== TRX2 (Triplex capsid protein 2) in Human herpesvirus 1 ==

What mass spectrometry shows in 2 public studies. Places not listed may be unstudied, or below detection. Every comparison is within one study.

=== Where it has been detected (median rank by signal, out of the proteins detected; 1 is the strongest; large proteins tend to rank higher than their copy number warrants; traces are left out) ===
* monocyte-derived mature dendritic cells (Homo sapiens with Human alphaherpesvirus 1) [rank 600 of 3900 (1 study)]
* mature monocyte-derived dendritic cells (Homo sapiens with human herpesvirus 1) [rank 720 of 3800 (1 study)]
* iPSC-derived neurons (Homo sapiens with Human alphaherpesvirus 1) [rank 1300 of 8400 (1 study)]
* mature monocyte-derived dendritic cells (Homo sapiens with human herpesvirus 2) [rank 1200 of 3800 (1 study)]
* monocyte-derived mature dendritic cells (Homo sapiens with Human alphaherpesvirus 2) [rank 1400 of 3900 (1 study)]

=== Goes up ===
* human iPSC-derived (KOLF2.1J) neurons differentiated for 21 days | HSV-1 (MOI 0.1, 5 days) vs mock infection | 25x (n=3)
* human iPSC-derived (KOLF2.1J) neurons differentiated for 21 days | HSV-1 (MOI 1, 5 days) vs mock infection | 34x (n=3)
* human iPSC-derived (KOLF2.1J) neurons differentiated for 21 days | HSV-1 (MOI 5, 5 days) vs mock infection | 27x (n=3)
* monocyte-derived mature dendritic cells generated in culture from human blood | HSV-2 infection (16 h) vs mock infection | quantified only in HSV-2 16 h (n=3)